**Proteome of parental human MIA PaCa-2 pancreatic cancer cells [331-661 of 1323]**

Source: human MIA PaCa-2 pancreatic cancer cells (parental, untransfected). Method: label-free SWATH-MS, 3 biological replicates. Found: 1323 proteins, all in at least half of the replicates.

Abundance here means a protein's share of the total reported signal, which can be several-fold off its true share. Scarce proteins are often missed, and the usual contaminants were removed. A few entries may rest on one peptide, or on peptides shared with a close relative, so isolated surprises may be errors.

rank	gene	protein_id	protein_name	abundance (%)
331	MACROH2A1	O75367	Core histone macro-H2A.1	0.044
332	ETFB	P38117	Electron transfer flavoprotein subunit beta	0.043
333	ACTN1	P12814	Alpha-actinin-1	0.042
334	RANBP1	P43487	Ran-specific GTPase-activating protein	0.042
335	SFXN1	Q9H9B4	Sideroflexin-1	0.042
336	PTGES3	Q15185	Prostaglandin E synthase 3	0.042
337	ARPC4	P59998	Actin-related protein 2/3 complex subunit 4	0.042
338	PDCD6	O75340	Programmed cell death protein 6	0.042
339	MAT2A	P31153	S-adenosylmethionine synthase isoform type-2	0.042
340	ACOT7	O00154	Cytosolic acyl coenzyme A thioester hydrolase	0.042
341	ATP1A1	P05023	Sodium/potassium-transporting ATPase subunit alpha-1	0.042
342	RPL13	P26373	Large ribosomal subunit protein eL13	0.042
343	RPL18A	Q02543	Large ribosomal subunit protein eL20	0.041
344	PRMT1	Q99873	Protein arginine N-methyltransferase 1	0.041
345	ALYREF	Q86V81	THO complex subunit 4	0.041
346	HNRNPAB	Q99729	Heterogeneous nuclear ribonucleoprotein A/B	0.041
347	CSE1L	P55060	Exportin-2	0.041
348	PSMD2	Q13200	26S proteasome non-ATPase regulatory subunit 2	0.041
349	HNRNPH3	P31942	Heterogeneous nuclear ribonucleoprotein H3	0.041
350	RPL23A	P62750	Large ribosomal subunit protein uL23	0.041
351	APRT	P07741	Adenine phosphoribosyltransferase	0.041
352	HPRT1	P00492	Hypoxanthine-guanine phosphoribosyltransferase	0.041
353	ARHGDIA	P52565	Rho GDP-dissociation inhibitor 1	0.041
354	G3BP1	Q13283	Ras GTPase-activating protein-binding protein 1	0.04
355	ERP29	P30040	Endoplasmic reticulum resident protein 29	0.04
356	RECQL	P46063	ATP-dependent DNA helicase Q1	0.04
357	DDOST	P39656	Dolichyl-diphosphooligosaccharide--protein glycosyltransferase 48 kDa subunit	0.04
358	CS	O75390	Citrate synthase, mitochondrial	0.04
359	IMPDH2	P12268	Inosine-5'-monophosphate dehydrogenase 2	0.04
360	PAICS	P22234	Bifunctional phosphoribosylaminoimidazole carboxylase/phosphoribosylaminoimidazole succinocarboxamide synthetase	0.039
361	TFRC	P02786	Transferrin receptor protein 1	0.039
362	LMNB2	Q03252	Lamin-B2	0.039
363	EIF2S2	P20042	Eukaryotic translation initiation factor 2 subunit 2	0.039
364	SERBP1	Q8NC51	SERPINE1 mRNA-binding protein 1	0.039
365	CUTA	O60888	Protein CutA	0.039
366	CALU	O43852	Calumenin	0.039
367	CDC42	P60953	Cell division control protein 42 homolog	0.039
368	RPL29	P47914	Large ribosomal subunit protein eL29	0.038
369	ANP32A	P39687	Acidic leucine-rich nuclear phosphoprotein 32 family member A	0.038
370	RPL19	P84098	Large ribosomal subunit protein eL19	0.038
371	FH	P07954	Fumarate hydratase, mitochondrial	0.038
372	YWHAB	P31946	14-3-3 protein beta/alpha	0.038
373	SUCLG2	Q96I99	Succinate--CoA ligase [GDP-forming] subunit beta, mitochondrial	0.038
374	COX5A	P20674	Cytochrome c oxidase subunit 5A, mitochondrial	0.038
375	PSMC2	P35998	26S proteasome regulatory subunit 7	0.037
376	LAMP2	P13473	Lysosome-associated membrane glycoprotein 2	0.037
377	HNRNPH1	P31943	Heterogeneous nuclear ribonucleoprotein H	0.037
378	PSMC5	P62195	26S proteasome regulatory subunit 8	0.037
379	FARSB	Q9NSD9	Phenylalanine--tRNA ligase beta subunit	0.037
380	MAP4	P27816	Microtubule-associated protein 4	0.037
381	ITGB1	P05556	Integrin beta-1	0.037
382	TNPO1	Q92973	Transportin-1	0.037
383	PFKP	Q01813	ATP-dependent 6-phosphofructokinase, platelet type	0.037
384	FKBP3	Q00688	Peptidyl-prolyl cis-trans isomerase FKBP3	0.036
385	CAPZA1	P52907	F-actin-capping protein subunit alpha-1	0.036
386	RPL36	Q9Y3U8	Large ribosomal subunit protein eL36	0.036
387	DYNC1H1	Q14204	Cytoplasmic dynein 1 heavy chain 1	0.036
388	DDX3X	O00571	ATP-dependent RNA helicase DDX3X	0.036
389	YARS1	P54577	Tyrosine--tRNA ligase, cytoplasmic	0.036
390	TPR	P12270	Nucleoprotein TPR	0.036
391	LIPA	P38571	Lysosomal acid lipase/cholesteryl ester hydrolase	0.036
392	HK1	P19367	Hexokinase-1	0.035
393	HEXB	P07686	Beta-hexosaminidase subunit beta	0.035
394	HSD17B10	Q99714	3-hydroxyacyl-CoA dehydrogenase type-2	0.035
395	DBN1	Q16643	Drebrin	0.035
396	PARP1	P09874	Poly [ADP-ribose] polymerase 1	0.035
397	U2AF2	P26368	Splicing factor U2AF 65 kDa subunit	0.035
398	RPL3	P39023	Large ribosomal subunit protein uL3	0.035
399	PSMA4	P25789	Proteasome subunit alpha type-4	0.035
400	SRSF11	Q05519	Serine/arginine-rich splicing factor 11	0.035
401	HNRNPA0	Q13151	Heterogeneous nuclear ribonucleoprotein A0	0.035
402	AP2B1	P63010	AP-2 complex subunit beta	0.034
403	CYB5R3	P00387	NADH-cytochrome b5 reductase 3	0.034
404	CNDP2	Q96KP4	Cytosolic non-specific dipeptidase	0.034
405	RAP2B	P61225	Ras-related protein Rap-2b	0.034
406	PSMD3	O43242	26S proteasome non-ATPase regulatory subunit 3	0.034
407	TARS1	P26639	Threonine--tRNA ligase 1, cytoplasmic	0.034
408	SRM	P19623	Spermidine synthase	0.034
409	ACTN4	O43707	Alpha-actinin-4	0.034
410	GATD3	P0DPI2	Glutamine amidotransferase-like class 1 domain-containing protein 3, mitochondrial	0.034
411	MCM3	P25205	DNA replication licensing factor MCM3	0.034
412	PSMC1	P62191	26S proteasome regulatory subunit 4	0.033
413	CAD	P27708	Multifunctional protein CAD	0.033
414	ALDH3A2	P51648	Aldehyde dehydrogenase family 3 member A2	0.033
415	RPL15	P61313	Large ribosomal subunit protein eL15	0.033
416	MYL12A	P19105	Myosin regulatory light chain 12A	0.033
417	ACTR3	P61158	Actin-related protein 3	0.033
418	PFKL	P17858	ATP-dependent 6-phosphofructokinase, liver type	0.033
419	RPL24	P83731	Large ribosomal subunit protein eL24	0.033
420	SKP1	P63208	S-phase kinase-associated protein 1	0.033
421	TIMM13	Q9Y5L4	Mitochondrial import inner membrane translocase subunit Tim13	0.032
422	CRYZ	Q08257	Quinone oxidoreductase	0.032
423	UQCRC2	P22695	Cytochrome b-c1 complex subunit 2, mitochondrial	0.032
424	SH3BGRL3	Q9H299	SH3 domain-binding glutamic acid-rich-like protein 3	0.032
425	ANP32B	Q92688	Acidic leucine-rich nuclear phosphoprotein 32 family member B	0.032
426	TUBB6	Q9BUF5	Tubulin beta-6 chain	0.032
427	PRDX4	Q13162	Peroxiredoxin-4	0.032
428	HYOU1	Q9Y4L1	Hypoxia up-regulated protein 1	0.031
429	COX7A2	P14406	Cytochrome c oxidase subunit 7A2, mitochondrial	0.031
430	DLD	P09622	Dihydrolipoyl dehydrogenase, mitochondrial	0.031
431	FARSA	Q9Y285	Phenylalanine--tRNA ligase alpha subunit	0.031
432	SLC3A2	P08195	Amino acid transporter heavy chain SLC3A2	0.031
433	RPS21	P63220	Small ribosomal subunit protein eS21	0.031
434	NOP2	P46087	28S rRNA (cytosine(4447)-C(5))-methyltransferase	0.031
435	DECR1	Q16698	2,4-dienoyl-CoA reductase [(3E)-enoyl-CoA-producing], mitochondrial	0.031
436	RAB1B	Q9H0U4	Ras-related protein Rab-1B	0.03
437	TOP1	P11387	DNA topoisomerase 1	0.03
438	NONO	Q15233	Non-POU domain-containing octamer-binding protein	0.03
439	TIMM44	O43615	Mitochondrial import inner membrane translocase subunit TIM44	0.03
440	DARS1	P14868	Aspartate--tRNA ligase, cytoplasmic	0.03
441	GET3	O43681	ATPase GET3	0.03
442	TPD52L2	O43399	Tumor protein D54	0.03
443	PTMS	P20962	Parathymosin	0.03
444	EFTUD2	Q15029	116 kDa U5 small nuclear ribonucleoprotein component	0.03
445	ME2	P23368	NAD-dependent malic enzyme, mitochondrial	0.03
446	TPP1	O14773	Tripeptidyl-peptidase 1	0.029
447	BLVRA	P53004	Biliverdin reductase A	0.029
448	PSMA2	P25787	Proteasome subunit alpha type-2	0.029
449	GCN1	Q92616	Stalled ribosome sensor GCN1	0.029
450	SNRNP200	O75643	U5 small nuclear ribonucleoprotein 200 kDa helicase	0.029
451	RPL9	P32969	Large ribosomal subunit protein uL6	0.029
452	HDGF	P51858	Hepatoma-derived growth factor	0.029
453	SF3B2	Q13435	Splicing factor 3B subunit 2	0.029
454	ENO2	P09104	Gamma-enolase	0.029
455	FAF2	Q96CS3	FAS-associated factor 2	0.029
456	MSN	P26038	Moesin	0.028
457	PSME3	P61289	Proteasome activator complex subunit 3	0.028
458	ATP5F1C	P36542	ATP synthase F(1) complex subunit gamma, mitochondrial	0.028
459	ERH	P84090	Enhancer of rudimentary homolog	0.028
460	RPL5	P46777	Large ribosomal subunit protein uL18	0.028
461	EIF5B	O60841	Eukaryotic translation initiation factor 5B	0.028
462	A6NL28	A6NL28		0.028
463	PSMD1	Q99460	26S proteasome non-ATPase regulatory subunit 1	0.028
464	YWHAH	Q04917	14-3-3 protein eta	0.028
465	GMPS	P49915	GMP synthase [glutamine-hydrolyzing]	0.027
466	DDX39B	Q13838	Spliceosome RNA helicase DDX39B	0.027
467	EIF3C	Q99613	Eukaryotic translation initiation factor 3 subunit C	0.027
468	CYC1	P08574	Cytochrome c1, heme protein, mitochondrial	0.027
469	DNAJB1	P25685	DnaJ homolog subfamily B member 1	0.027
470	PSME2	Q9UL46	Proteasome activator complex subunit 2	0.027
471	RPS3A	P61247	Small ribosomal subunit protein eS1	0.027
472	LAMP1	P11279	Lysosome-associated membrane glycoprotein 1	0.027
473	IARS2	Q9NSE4	Isoleucine--tRNA ligase, mitochondrial	0.027
474	HNRNPR	O43390	Heterogeneous nuclear ribonucleoprotein R	0.027
475	MCM7	P33993	DNA replication licensing factor MCM7	0.027
476	PSMB3	P49720	Proteasome subunit beta type-3	0.027
477	GSTK1	Q9Y2Q3	Glutathione S-transferase kappa 1	0.027
478	GLRX3	O76003	Glutaredoxin-3	0.026
479	RBM8A	Q9Y5S9	RNA-binding protein 8A	0.026
480	SRSF3	P84103	Serine/arginine-rich splicing factor 3	0.026
481	LARS1	Q9P2J5	Leucine--tRNA ligase, cytoplasmic	0.026
482	SCARB2	Q14108	Lysosome membrane protein 2	0.026
483	DPYSL2	Q16555	Dihydropyrimidinase-related protein 2	0.026
484	PPIE	Q9UNP9	Peptidyl-prolyl cis-trans isomerase E	0.025
485	PSMD11	O00231	26S proteasome non-ATPase regulatory subunit 11	0.025
486	SRP14	P37108	Signal recognition particle 14 kDa protein	0.025
487	VPS35	Q96QK1	Vacuolar protein sorting-associated protein 35	0.025
488	KHDRBS1	Q07666	KH domain-containing, RNA-binding, signal transduction-associated protein 1	0.025
489	SPR	P35270	Sepiapterin reductase	0.025
490	NAP1L1	P55209	Nucleosome assembly protein 1-like 1	0.025
491	MYH10	P35580	Myosin-10	0.025
492	DHX15	O43143	ATP-dependent RNA helicase DHX15	0.025
493	EEF1E1	O43324	Eukaryotic translation elongation factor 1 epsilon-1	0.025
494	CKAP4	Q07065	Cytoskeleton-associated protein 4	0.025
495	EIF3A	Q14152	Eukaryotic translation initiation factor 3 subunit A	0.025
496	RPS14	P62263	Small ribosomal subunit protein uS11	0.025
497	SNRPD1	P62314	Small nuclear ribonucleoprotein Sm D1	0.024
498	DAD1	P61803	Dolichyl-diphosphooligosaccharide--protein glycosyltransferase subunit DAD1	0.024
499	AIFM1	O95831	Apoptosis-inducing factor 1, mitochondrial	0.024
500	DARS2	Q6PI48	Aspartate--tRNA ligase, mitochondrial	0.024
501	CTSB	P07858	Cathepsin B	0.024
502	CAPN1	P07384	Calpain-1 catalytic subunit	0.024
503	UBQLN1	Q9UMX0	Ubiquilin-1	0.024
504	NOP56	O00567	Nucleolar protein 56	0.024
505	RPL10	P27635	Large ribosomal subunit protein uL16	0.023
506	ATP2A2	P16615	Sarcoplasmic/endoplasmic reticulum calcium ATPase 2	0.023
507	NDUFAB1	O14561	Acyl carrier protein, mitochondrial	0.023
508	WDR1	O75083	WD repeat-containing protein 1	0.023
509	HNRNPL	P14866	Heterogeneous nuclear ribonucleoprotein L	0.023
510	RUVBL2	Q9Y230	RuvB-like 2	0.023
511	DLAT	P10515	Dihydrolipoyllysine-residue acetyltransferase component of pyruvate dehydrogenase complex, mitochondrial	0.023
512	PAFAH1B2	P68402	Platelet-activating factor acetylhydrolase IB subunit alpha2	0.023
513	NCEH1	Q6PIU2	Neutral cholesterol ester hydrolase 1	0.023
514	SEC22B	O75396	Vesicle-trafficking protein SEC22b	0.023
515	PSMB2	P49721	Proteasome subunit beta type-2	0.023
516	OGDH	Q02218	2-oxoglutarate dehydrogenase complex component E1	0.023
517	IPO7	O95373	Importin-7	0.023
518	XPO1	O14980	Exportin-1	0.023
519	CNBP	P62633	CCHC-type zinc finger nucleic acid binding protein	0.023
520	BANF1	O75531	Barrier-to-autointegration factor	0.022
521	DDX17	Q92841	Probable ATP-dependent RNA helicase DDX17	0.022
522	PSMB1	P20618	Proteasome subunit beta type-1	0.022
523	NUDT5	Q9UKK9	ADP-sugar pyrophosphatase	0.022
524	FKBP1A	P62942	Peptidyl-prolyl cis-trans isomerase FKBP1A	0.022
525	EIF3B	P55884	Eukaryotic translation initiation factor 3 subunit B	0.022
526	EIF1	P41567	Eukaryotic translation initiation factor 1	0.022
527	BCAP31	P51572	B-cell receptor-associated protein 31	0.022
528	UQCRFS1	P47985	Cytochrome b-c1 complex subunit Rieske, mitochondrial	0.022
529	SSRP1	Q08945	FACT complex subunit SSRP1	0.022
530	ALDH18A1	P54886	Delta-1-pyrroline-5-carboxylate synthase	0.022
531	FUBP1	Q96AE4	Far upstream element-binding protein 1	0.022
532	YARS2	Q9Y2Z4	Tyrosine--tRNA ligase, mitochondrial	0.022
533	SF3B3	Q15393	Splicing factor 3B subunit 3	0.022
534	RBBP7	Q16576	Histone-binding protein RBBP7	0.021
535	SNRPA1	P09661	U2 small nuclear ribonucleoprotein A'	0.021
536	NSUN2	Q08J23	RNA cytosine C(5)-methyltransferase NSUN2	0.021
537	ARPC5L	Q9BPX5	Actin-related protein 2/3 complex subunit 5-like protein	0.021
538	DSTN	P60981	Destrin	0.021
539	FKBP10	Q96AY3	Peptidyl-prolyl cis-trans isomerase FKBP10	0.021
540	RAB5C	P51148	Ras-related protein Rab-5C	0.021
541	SERPINB9	P50453	Serpin B9	0.021
542	RAD23B	P54727	UV excision repair protein RAD23 homolog B	0.021
543	IDH2	P48735	Isocitrate dehydrogenase [NADP], mitochondrial	0.021
544	HNRNPDL	O14979	Heterogeneous nuclear ribonucleoprotein D-like	0.021
545	CHCHD3	Q9NX63	MICOS complex subunit MIC19	0.021
546	MRPL12	P52815	Large ribosomal subunit protein bL12m	0.021
547	AFG3L2	Q9Y4W6	Mitochondrial inner membrane m-AAA protease component AFG3L2	0.021
548	LTA4H	P09960	Leukotriene A-4 hydrolase	0.021
549	RPL30	P62888	Large ribosomal subunit protein eL30	0.021
550	PSMD5	Q16401	26S proteasome non-ATPase regulatory subunit 5	0.02
551	RPN2	P04844	Dolichyl-diphosphooligosaccharide--protein glycosyltransferase subunit 2	0.02
552	NME2	P22392	Nucleoside diphosphate kinase B	0.02
553	PA2G4	Q9UQ80	Proliferation-associated protein 2G4	0.02
554	LMAN1	P49257	Protein ERGIC-53	0.02
555	SOD2	P04179	Superoxide dismutase [Mn], mitochondrial	0.02
556	SURF4	O15260	Surfeit locus protein 4	0.02
557	AK1	P00568	Adenylate kinase isoenzyme 1	0.02
558	ECI2	O75521	Enoyl-CoA delta isomerase 2	0.02
559	ALDH1A3	P47895	Retinaldehyde dehydrogenase 3	0.02
560	TMEM109	Q9BVC6	Voltage-gated monoatomic cation channel TMEM109	0.02
561	RPL8	P62917	Large ribosomal subunit protein uL2	0.02
562	EIF6	P56537	Eukaryotic translation initiation factor 6	0.02
563	PMPCB	O75439	Mitochondrial-processing peptidase subunit beta	0.02
564	DIAPH1	O60610	Protein diaphanous homolog 1	0.02
565	TPT1	P13693	Translationally-controlled tumor protein	0.02
566	SEPTIN2	Q15019	Septin-2	0.02
567	ARPC5	O15511	Actin-related protein 2/3 complex subunit 5	0.019
568	PYGL	P06737	Glycogen phosphorylase, liver form	0.019
569	U2AF1	Q01081	Splicing factor U2AF 35 kDa subunit	0.019
570	ALDH1B1	P30837	Aldehyde dehydrogenase X, mitochondrial	0.019
571	PSMD13	Q9UNM6	26S proteasome non-ATPase regulatory subunit 13	0.019
572	PYCR1	P32322	Pyrroline-5-carboxylate reductase 1, mitochondrial	0.019
573	GPRC5A	Q8NFJ5	Retinoic acid-induced protein 3	0.019
574	DBI	P07108	Acyl-CoA-binding protein	0.019
575	GAA	P10253	Lysosomal alpha-glucosidase	0.019
576	EIF3J	O75822	Eukaryotic translation initiation factor 3 subunit J	0.019
577	JPT1	Q9UK76	Jupiter microtubule associated homolog 1	0.019
578	H1-3	P16402	Histone H1.3	0.019
579	MTCH2	Q9Y6C9	Mitochondrial carrier homolog 2	0.018
580	RTRAF	Q9Y224	RNA transcription, translation and transport factor protein	0.018
581	API5	Q9BZZ5	Apoptosis inhibitor 5	0.018
582	COMT	P21964	Catechol O-methyltransferase	0.018
583	TPM4	P67936	Tropomyosin alpha-4 chain	0.018
584	HIBADH	P31937	3-hydroxyisobutyrate dehydrogenase, mitochondrial	0.018
585	SLC25A11	Q02978	Mitochondrial 2-oxoglutarate/malate carrier protein	0.018
586	PRPF8	Q6P2Q9	Pre-mRNA-processing-splicing factor 8	0.018
587	TUBB3	Q13509	Tubulin beta-3 chain	0.018
588	APMAP	Q9HDC9	Adipocyte plasma membrane-associated protein	0.018
589	SNRPE	P62304	Small nuclear ribonucleoprotein E	0.018
590	ATP5MF	P56134	ATP synthase F(0) complex subunit f, mitochondrial	0.018
591	NDUFA4	O00483	Cytochrome c oxidase subunit NDUFA4	0.018
592	PRPF19	Q9UMS4	Pre-mRNA-processing factor 19	0.018
593	RPS11	P62280	Small ribosomal subunit protein uS17	0.018
594	SF3A3	Q12874	Splicing factor 3A subunit 3	0.018
595	OAT	P04181	Ornithine aminotransferase, mitochondrial	0.018
596	FKBP4	Q02790	Peptidyl-prolyl cis-trans isomerase FKBP4	0.018
597	NDUFV2	P19404	NADH dehydrogenase [ubiquinone] flavoprotein 2, mitochondrial	0.018
598	SMS	P52788	Spermine synthase	0.018
599	CTSA	P10619	Lysosomal protective protein	0.017
600	GSR	P00390	Glutathione reductase, mitochondrial	0.017
601	MARS1	P56192	Methionine--tRNA ligase, cytoplasmic	0.017
602	RPS27	P42677	Small ribosomal subunit protein eS27	0.017
603	PLP2	Q04941	Proteolipid protein 2	0.017
604	ESYT1	Q9BSJ8	Extended synaptotagmin-1	0.017
605	SNU13	P55769	NHP2-like protein 1	0.017
606	GSTT2B	P0CG30	Glutathione S-transferase theta-2B	0.017
607	HP1BP3	Q5SSJ5	Heterochromatin protein 1-binding protein 3	0.017
608	S100A10	P60903	Protein S100-A10	0.017
609	MT2A	P02795	Metallothionein-2	0.017
610	ERP44	Q9BS26	Endoplasmic reticulum resident protein 44	0.017
611	FBL	P22087	rRNA 2'-O-methyltransferase fibrillarin	0.017
612	DDX5	P17844	Probable ATP-dependent RNA helicase DDX5	0.017
613	SF3B1	O75533	Splicing factor 3B subunit 1	0.017
614	SPTAN1	Q13813	Spectrin alpha chain, non-erythrocytic 1	0.016
615	NIPSNAP1	Q9BPW8	Protein NipSnap homolog 1	0.016
616	COPB1	P53618	Coatomer subunit beta	0.016
617	SND1	Q7KZF4	Staphylococcal nuclease domain-containing protein 1	0.016
618	NUTF2	P61970	Nuclear transport factor 2	0.016
619	OPA1	O60313	Dynamin-like GTPase OPA1, mitochondrial	0.016
620	PFN2	P35080	Profilin-2	0.016
621	SDHA	P31040	Succinate dehydrogenase [ubiquinone] flavoprotein subunit, mitochondrial	0.016
622	RSL1D1	O76021	Ribosomal L1 domain-containing protein 1	0.016
623	PSMB6	P28072	Proteasome subunit beta type-6	0.016
624	NAXE	Q8NCW5	NAD(P)H-hydrate epimerase	0.016
625	DLST	P36957	Dihydrolipoyllysine-residue succinyltransferase component of 2-oxoglutarate dehydrogenase complex, mitochondrial	0.016
626	HLA-B	P01889	HLA class I histocompatibility antigen, B alpha chain	0.016
627	SRP9	P49458	Signal recognition particle 9 kDa protein	0.016
628	SLC1A5	Q15758	Neutral amino acid transporter B(0)	0.016
629	AIMP2	Q13155	Aminoacyl tRNA synthase complex-interacting multifunctional protein 2	0.016
630	DDB1	Q16531	DNA damage-binding protein 1	0.016
631	SNRPN	P63162	Small nuclear ribonucleoprotein-associated protein N	0.016
632	CAPZB	P47756	F-actin-capping protein subunit beta	0.016
633	NDUFB10	O96000	NADH dehydrogenase [ubiquinone] 1 beta subcomplex subunit 10	0.016
634	TRIM25	Q14258	E3 ubiquitin/ISG15 ligase TRIM25	0.016
635	ARF4	P18085	ADP-ribosylation factor 4	0.016
636	RAB10	P61026	Ras-related protein Rab-10	0.016
637	ANXA7	P20073	Annexin A7	0.015
638	RBM39	Q14498	RNA-binding protein 39	0.015
639	CAT	P04040	Catalase	0.015
640	NASP	P49321	Nuclear autoantigenic sperm protein	0.015
641	DEK	P35659	Protein DEK	0.015
642	KARS1	Q15046	Lysine--tRNA ligase	0.015
643	SEC23A	Q15436	Protein transport protein Sec23A	0.015
644	ARL6IP5	O75915	PRA1 family protein 3	0.015
645	NDUFA5	Q16718	NADH dehydrogenase [ubiquinone] 1 alpha subcomplex subunit 5	0.015
646	FDXR	P22570	NADPH:adrenodoxin oxidoreductase, mitochondrial	0.015
647	SRSF6	Q13247	Serine/arginine-rich splicing factor 6	0.015
648	GRHPR	Q9UBQ7	Glyoxylate reductase/hydroxypyruvate reductase	0.015
649	ACOT9	Q9Y305	Acyl-coenzyme A thioesterase 9, mitochondrial	0.014
650	PSPH	P78330	Phosphoserine phosphatase	0.014
651	ECI1	P42126	Enoyl-CoA delta isomerase 1, mitochondrial	0.014
652	TTC1	Q99614	Tetratricopeptide repeat protein 1	0.014
653	SNX2	O60749	Sorting nexin-2	0.014
654	FAM136A	Q96C01	Protein FAM136A	0.014
655	NME1	P15531	Nucleoside diphosphate kinase A	0.014
656	SNRPD2	P62316	Small nuclear ribonucleoprotein Sm D2	0.014
657	ELOB	Q15370	Elongin-B	0.014
658	RAC1	P63000	Ras-related C3 botulinum toxin substrate 1	0.014
659	STRAP	Q9Y3F4	Serine-threonine kinase receptor-associated protein	0.013
660	TOMM22	Q9NS69	Mitochondrial import receptor subunit TOM22 homolog	0.013
661	KRT19	P08727	Keratin, type I cytoskeletal 19	0.013